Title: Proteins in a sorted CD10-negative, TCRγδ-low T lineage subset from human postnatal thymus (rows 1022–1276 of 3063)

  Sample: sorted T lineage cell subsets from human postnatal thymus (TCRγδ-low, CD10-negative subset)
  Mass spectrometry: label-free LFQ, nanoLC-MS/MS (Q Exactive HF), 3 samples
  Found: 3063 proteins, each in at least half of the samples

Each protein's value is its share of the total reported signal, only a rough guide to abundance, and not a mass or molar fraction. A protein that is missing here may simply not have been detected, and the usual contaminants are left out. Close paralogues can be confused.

EIF3H (Eukaryotic translation initiation factor 3 subunit H): 140 ppm; CIAPIN1 (Anamorsin): 140 ppm; THUMPD1 (THUMP domain-containing protein 1): 140 ppm; SMC4 (Structural maintenance of chromosomes protein 4): 140 ppm; TOMM70 (Mitochondrial import receptor subunit TOM70): 140 ppm; CD5 (T-cell surface glycoprotein CD5): 140 ppm; HUWE1 (E3 ubiquitin-protein ligase HUWE1): 140 ppm; MRE11 (Double-strand break repair protein MRE11): 140 ppm; NUDT21 (Cleavage and polyadenylation specificity factor subunit 5): 140 ppm; EIF5B (Eukaryotic translation initiation factor 5B): 140 ppm; CSNK2B (Casein kinase II subunit beta): 140 ppm; SNRPC (U1 small nuclear ribonucleoprotein C): 140 ppm; GSS (Glutathione synthetase): 140 ppm.
JPT1 (Jupiter microtubule associated homolog 1): 140 ppm; MAP2K1 (Dual specificity mitogen-activated protein kinase kinase 1): 140 ppm; NUP50 (Nuclear pore complex protein Nup50): 140 ppm; RAD21 (Double-strand-break repair protein rad21 homolog): 140 ppm; CHERP (Calcium homeostasis endoplasmic reticulum protein): 140 ppm; GET3 (ATPase GET3): 140 ppm; GATAD2B (Transcriptional repressor p66-beta): 140 ppm; TPD52L2 (Tumor protein D54): 140 ppm; SRRM1 (Serine/arginine repetitive matrix protein 1): 140 ppm; LSM4 (U6 snRNA-associated Sm-like protein LSm4): 140 ppm; ELOB (Elongin-B): 140 ppm; EIF3J (Eukaryotic translation initiation factor 3 subunit J): 140 ppm; PAXX (Protein PAXX): 130 ppm.
PPP6R1 (Serine/threonine-protein phosphatase 6 regulatory subunit 1): 130 ppm; ELOC (Elongin-C): 130 ppm; NUP62 (Nuclear pore glycoprotein p62): 130 ppm; MARS1 (Methionine--tRNA ligase, cytoplasmic): 130 ppm; NUP205 (Nuclear pore complex protein Nup205): 130 ppm; MVP (Major vault protein): 130 ppm; CDK6 (Cyclin-dependent kinase 6): 130 ppm; HDHD2 (Haloacid dehalogenase-like hydrolase domain-containing protein 2): 130 ppm; SEPTIN11 (Septin-11): 130 ppm; PPP1R8 (Nuclear inhibitor of protein phosphatase 1): 130 ppm; KTN1 (Kinectin): 130 ppm; NUP98 (Nuclear pore complex protein Nup98-Nup96): 130 ppm; OXSR1 (Serine/threonine-protein kinase OSR1): 130 ppm.
SCCPDH (Saccharopine dehydrogenase-like oxidoreductase): 130 ppm; TRA2A (Transformer-2 protein homolog alpha): 130 ppm; HMOX2 (Heme oxygenase 2): 130 ppm; TSNAX (Translin-associated protein X): 130 ppm; U2SURP (U2 snRNP-associated SURP motif-containing protein): 130 ppm; DNAJB11 (DnaJ homolog subfamily B member 11): 130 ppm; RAP1GDS1 (Rap1 GTPase-GDP dissociation stimulator 1): 130 ppm; UPF1 (Regulator of nonsense transcripts 1): 130 ppm; COPS2 (COP9 signalosome complex subunit 2): 130 ppm; FUBP3 (Far upstream element-binding protein 3): 130 ppm; METAP1 (Methionine aminopeptidase 1): 130 ppm; OGA (Protein O-GlcNAcase): 130 ppm; PRP4K (Serine/threonine-protein kinase PRP4 homolog): 130 ppm.
ELMO1 (Engulfment and cell motility protein 1): 130 ppm; ALDH7A1 (Alpha-aminoadipic semialdehyde dehydrogenase): 130 ppm; NAMPT (Nicotinamide phosphoribosyltransferase): 130 ppm; DIABLO (Diablo IAP-binding mitochondrial protein): 130 ppm; SACM1L (Phosphatidylinositol-3-phosphatase SAC1): 130 ppm; MSH2 (DNA mismatch repair protein Msh2): 130 ppm; USP39 (Ubiquitin carboxyl-terminal hydrolase 39): 130 ppm; COMT (Catechol O-methyltransferase): 130 ppm; ATXN10 (Ataxin-10): 130 ppm; BCL11B (B-cell lymphoma/leukemia 11B): 130 ppm; ARID1A (AT-rich interactive domain-containing protein 1A): 130 ppm; ACP1 (Low molecular weight phosphotyrosine protein phosphatase): 130 ppm; HMGN1 (Non-histone chromosomal protein HMG-14): 130 ppm.
NUP107 (Nuclear pore complex protein Nup107): 130 ppm; USO1 (General vesicular transport factor p115): 130 ppm; PRKCH (Protein kinase C eta type): 130 ppm; CNBP (CCHC-type zinc finger nucleic acid binding protein): 120 ppm; ALDH5A1 (Succinate-semialdehyde dehydrogenase, mitochondrial): 120 ppm; TAP1 (Antigen peptide transporter 1): 120 ppm; RAE1 (mRNA export factor RAE1): 120 ppm; PHF5A (PHD finger-like domain-containing protein 5A): 120 ppm; ADK (Adenosine kinase): 120 ppm; NUP188 (Nucleoporin NUP188): 120 ppm; TUBA1A/TUBA3D/TUBA3C (Tubulin alpha-1A chain): 120 ppm; LZTFL1 (Leucine zipper transcription factor-like protein 1): 120 ppm; C11orf54 (Ester hydrolase C11orf54): 120 ppm.
SF3B4 (Splicing factor 3B subunit 4): 120 ppm; SCRN1 (Secernin-1): 120 ppm; RNPS1 (RNA-binding protein with serine-rich domain 1): 120 ppm; AHNAK (Neuroblast differentiation-associated protein AHNAK): 120 ppm; TFAM (Transcription factor A, mitochondrial): 120 ppm; FIP1L1 (Pre-mRNA 3'-end-processing factor FIP1): 120 ppm; RAB14 (Ras-related protein Rab-14): 120 ppm; NMT1 (Glycylpeptide N-tetradecanoyltransferase 1): 120 ppm; COPZ1 (Coatomer subunit zeta-1): 120 ppm; THOC2 (THO complex subunit 2): 120 ppm; COX7A2 (Cytochrome c oxidase subunit 7A2, mitochondrial): 120 ppm; PPP4C (Serine/threonine-protein phosphatase 4 catalytic subunit): 120 ppm; TKFC (Triokinase/FMN cyclase): 120 ppm.
DPY30 (Protein dpy-30 homolog): 120 ppm; TTLL12 (Tubulin--tyrosine ligase-like protein 12): 120 ppm; XRN1 (5'-3' exoribonuclease 1): 120 ppm; PSMD10 (26S proteasome non-ATPase regulatory subunit 10): 120 ppm; RPL38 (Large ribosomal subunit protein eL38): 120 ppm; CNPY2 (Protein canopy homolog 2): 120 ppm; GALK1 (Galactokinase): 120 ppm; RNASET2 (Ribonuclease T2): 120 ppm; TIPRL (TIP41-like protein): 120 ppm; PSMB6 (Proteasome subunit beta type-6): 120 ppm; ADD3 (Gamma-adducin): 120 ppm; ARF5 (ADP-ribosylation factor 5): 120 ppm; SKIC8 (Superkiller complex protein 8): 120 ppm.
GIMAP4 (GTPase IMAP family member 4): 120 ppm; IARS2 (Isoleucine--tRNA ligase, mitochondrial): 120 ppm; ABHD14B (Putative protein-lysine deacylase ABHD14B): 120 ppm; HAT1 (Histone acetyltransferase type B catalytic subunit): 120 ppm; VAV1 (Proto-oncogene vav): 120 ppm; PRPF4 (U4/U6 small nuclear ribonucleoprotein Prp4): 120 ppm; CHTOP (Chromatin target of PRMT1 protein): 120 ppm; LGALS1 (Galectin-1): 120 ppm; NUP214 (Nuclear pore complex protein Nup214): 120 ppm; NUP153 (Nuclear pore complex protein Nup153): 110 ppm; PLRG1 (Pleiotropic regulator 1): 110 ppm; TIAL1 (Nucleolysin TIAR): 110 ppm; TP53BP1 (TP53-binding protein 1): 110 ppm.
PIGS (GPI-anchor transamidase component PIGS): 110 ppm; DFFA (DNA fragmentation factor subunit alpha): 110 ppm; SIN3A (Paired amphipathic helix protein Sin3a): 110 ppm; USP47 (Ubiquitin carboxyl-terminal hydrolase 47): 110 ppm; NAE1 (NEDD8-activating enzyme E1 regulatory subunit): 110 ppm; CHMP4B (Charged multivesicular body protein 4b): 110 ppm; MSH6 (DNA mismatch repair protein Msh6): 110 ppm; LSM3 (U6 snRNA-associated Sm-like protein LSm3): 110 ppm; DDX18 (ATP-dependent RNA helicase DDX18): 110 ppm; TPP1 (Tripeptidyl-peptidase 1): 110 ppm; SEC31A (Protein transport protein Sec31A): 110 ppm; RBM10 (RNA-binding protein 10): 110 ppm; SRSF4 (Serine/arginine-rich splicing factor 4): 110 ppm.
TMED10 (Transmembrane emp24 domain-containing protein 10): 110 ppm; PPP6C (Serine/threonine-protein phosphatase 6 catalytic subunit): 110 ppm; CSDE1 (Cold shock domain-containing protein E1): 110 ppm; WIPF1 (WAS/WASL-interacting protein family member 1): 110 ppm; SLC3A2 (Amino acid transporter heavy chain SLC3A2): 110 ppm; CTSB (Cathepsin B): 110 ppm; PPP2R2A (Serine/threonine-protein phosphatase 2A 55 kDa regulatory subunit B alpha isoform): 110 ppm; CAMK4 (Calcium/calmodulin-dependent protein kinase type IV): 110 ppm; ARHGEF7 (Rho guanine nucleotide exchange factor 7): 110 ppm; GPX1 (Glutathione peroxidase 1): 110 ppm; UBA3 (NEDD8-activating enzyme E1 catalytic subunit): 110 ppm; LYPLA1 (Acyl-protein thioesterase 1): 110 ppm; CD99 (CD99 antigen): 110 ppm.
PLPBP (Pyridoxal phosphate homeostasis protein): 110 ppm; EIF4G2 (Eukaryotic translation initiation factor 4 gamma 2): 110 ppm; SGTA (Small glutamine-rich tetratricopeptide repeat-containing protein alpha): 110 ppm; SAR1A (Small COPII coat GTPase SAR1A): 110 ppm; CRIP1 (Cysteine-rich protein 1): 110 ppm; SMARCD2 (SWI/SNF-related matrix-associated actin-dependent regulator of chromatin subfamily D member 2): 110 ppm; SMAP (Small acidic protein): 110 ppm; PSMD5 (26S proteasome non-ATPase regulatory subunit 5): 110 ppm; EPM2AIP1 (EPM2A-interacting protein 1): 110 ppm; UQCRFS1/UQCRFS1P1 (Cytochrome b-c1 complex subunit Rieske, mitochondrial): 110 ppm; GPS1 (COP9 signalosome complex subunit 1): 110 ppm; MTDH (Protein LYRIC): 110 ppm; PITPNB (Phosphatidylinositol transfer protein beta isoform): 110 ppm.
CD8A (T-cell surface glycoprotein CD8 alpha chain): 110 ppm; DPF2 (Zinc finger protein ubi-d4): 110 ppm; ILKAP (Integrin-linked kinase-associated serine/threonine phosphatase 2C): 110 ppm; CPSF7 (Cleavage and polyadenylation specificity factor subunit 7): 110 ppm; CTCF (Transcriptional repressor CTCF): 110 ppm; MLEC (Malectin): 110 ppm; DUT (Deoxyuridine 5'-triphosphate nucleotidohydrolase, mitochondrial): 100 ppm; UFL1 (E3 UFM1-protein ligase 1): 100 ppm; MAPK14 (Mitogen-activated protein kinase 14): 100 ppm; ARHGAP1 (Rho GTPase-activating protein 1): 100 ppm; RNPEP (Aminopeptidase B): 100 ppm; SNRPB2 (U2 small nuclear ribonucleoprotein B''): 100 ppm; RFX5 (DNA-binding protein RFX5): 100 ppm.
PIK3R1 (Phosphatidylinositol 3-kinase regulatory subunit alpha): 100 ppm; EIF5 (Eukaryotic translation initiation factor 5): 100 ppm; AP1B1 (AP-1 complex subunit beta-1): 100 ppm; RBM22 (Pre-mRNA-splicing factor RBM22): 100 ppm; BPNT1 (3'(2'),5'-bisphosphate nucleotidase 1): 100 ppm; ARHGAP4 (Rho GTPase-activating protein 4): 100 ppm; FAM120A (Constitutive coactivator of PPAR-gamma-like protein 1): 100 ppm; PPT1 (Palmitoyl-protein thioesterase 1): 100 ppm; NUP54 (Nucleoporin p54): 100 ppm; LGALS9 (Galectin-9): 100 ppm; PPP4R2 (Serine/threonine-protein phosphatase 4 regulatory subunit 2): 100 ppm; DOCK10 (Dedicator of cytokinesis protein 10): 100 ppm; TERF2IP (Telomeric repeat-binding factor 2-interacting protein 1): 100 ppm.
GSTM2 (Glutathione S-transferase Mu 2): 100 ppm; BRD4 (Bromodomain-containing protein 4): 100 ppm; NDRG1 (Protein NDRG1): 100 ppm; LSM8 (U6 snRNA-associated Sm-like protein LSm8): 100 ppm; UBE2D3/UBE2D2 (Ubiquitin-conjugating enzyme E2 D3): 100 ppm; BCAS2 (Pre-mRNA-splicing factor SPF27): 100 ppm; CTNNBL1 (Beta-catenin-like protein 1): 99 ppm; RAB5C (Ras-related protein Rab-5C): 99 ppm; PIP4K2A (Phosphatidylinositol 5-phosphate 4-kinase type-2 alpha): 99 ppm; POLDIP3 (Polymerase delta-interacting protein 3): 99 ppm; ZNF326 (DBIRD complex subunit ZNF326): 99 ppm; RCN2 (Reticulocalbin-2): 99 ppm; TPP2 (Tripeptidyl-peptidase 2): 99 ppm.
PDCD5 (Programmed cell death protein 5): 99 ppm; DDX23 (Probable ATP-dependent RNA helicase DDX23): 99 ppm; PPP2R5D (Serine/threonine-protein phosphatase 2A 56 kDa regulatory subunit delta isoform): 99 ppm; PRPF3 (U4/U6 small nuclear ribonucleoprotein Prp3): 99 ppm; PRMT5 (Protein arginine N-methyltransferase 5): 99 ppm; MECP2 (Methyl-CpG-binding protein 2): 99 ppm; AP2M1 (AP-2 complex subunit mu): 99 ppm; FECH (Ferrochelatase, mitochondrial): 98 ppm; INPP5D (Phosphatidylinositol 3,4,5-trisphosphate 5-phosphatase 1): 98 ppm; ARL6IP5 (PRA1 family protein 3): 98 ppm; FLII (Protein flightless-1 homolog): 98 ppm; MYH10 (Myosin-10): 98 ppm; CAMK2D (Calcium/calmodulin-dependent protein kinase type II subunit delta): 97 ppm.
EFHD2 (EF-hand domain-containing protein D2): 97 ppm; NT5DC1 (5'-nucleotidase domain-containing protein 1): 97 ppm; UBL4A (Ubiquitin-like protein 4A): 97 ppm, found in 2 of 3; TNFAIP8 (Tumor necrosis factor alpha-induced protein 8): 97 ppm; WDR5 (WD repeat-containing protein 5): 96 ppm; CLTB (Clathrin light chain B): 96 ppm; SNX1 (Sorting nexin-1): 96 ppm; RAD23A (UV excision repair protein RAD23 homolog A): 96 ppm; PSMD9 (26S proteasome non-ATPase regulatory subunit 9): 96 ppm; CSTF3 (Cleavage stimulation factor subunit 3): 96 ppm; NDUFA8 (NADH dehydrogenase [ubiquinone] 1 alpha subcomplex subunit 8): 96 ppm; MACF1 (Microtubule-actin cross-linking factor 1, isoforms 1/2/3/4/5): 96 ppm; THOP1 (Thimet oligopeptidase): 96 ppm.
DNMT1 (DNA (cytosine-5)-methyltransferase 1): 96 ppm; PHPT1 (14 kDa phosphohistidine phosphatase): 96 ppm; XPNPEP1 (Xaa-Pro aminopeptidase 1): 95 ppm; AQR (RNA helicase aquarius): 95 ppm; EIF3K (Eukaryotic translation initiation factor 3 subunit K): 95 ppm; PPP1CB (Serine/threonine-protein phosphatase PP1-beta catalytic subunit): 95 ppm; DDX42 (ATP-dependent RNA helicase DDX42): 95 ppm; NCOA5 (Nuclear receptor coactivator 5): 95 ppm; SEH1L (Nucleoporin SEH1): 95 ppm; SCP2 (Sterol carrier protein 2): 95 ppm; GTF2F1 (General transcription factor IIF subunit 1): 94 ppm; TECR (Very-long-chain enoyl-CoA reductase): 94 ppm; CD44 (CD44 antigen): 94 ppm.
NOP2 (28S rRNA (cytosine(4447)-C(5))-methyltransferase): 94 ppm; CYB5B (Cytochrome b5 type B): 94 ppm; SF3B6 (Splicing factor 3B subunit 6): 94 ppm; KPNA3 (Importin subunit alpha-4): 94 ppm; ABLIM1 (Actin-binding LIM protein 1): 94 ppm; RBX1 (E3 ubiquitin-protein ligase RBX1): 93 ppm; CZIB (CXXC motif containing zinc binding protein): 93 ppm; SART1 (U4/U6.U5 tri-snRNP-associated protein 1): 93 ppm; CUL3 (Cullin-3): 93 ppm; BDH2 (Dehydrogenase/reductase SDR family member 6): 93 ppm; CHCHD3 (MICOS complex subunit MIC19): 93 ppm; IST1 (IST1 homolog): 93 ppm; SUCLA2 (Succinate--CoA ligase [ADP-forming] subunit beta, mitochondrial): 92 ppm.
TRIM22 (E3 ubiquitin-protein ligase TRIM22): 92 ppm; ABHD10 (Palmitoyl-protein thioesterase ABHD10, mitochondrial): 92 ppm; PPIH (Peptidyl-prolyl cis-trans isomerase H): 92 ppm; H2AC6 (Histone H2A type 1-C): 92 ppm; MYH14 (Myosin-14): 92 ppm; NDUFV2 (NADH dehydrogenase [ubiquinone] flavoprotein 2, mitochondrial): 92 ppm; SAP18 (Histone deacetylase complex subunit SAP18): 92 ppm; RAVER1 (Ribonucleoprotein PTB-binding 1): 91 ppm.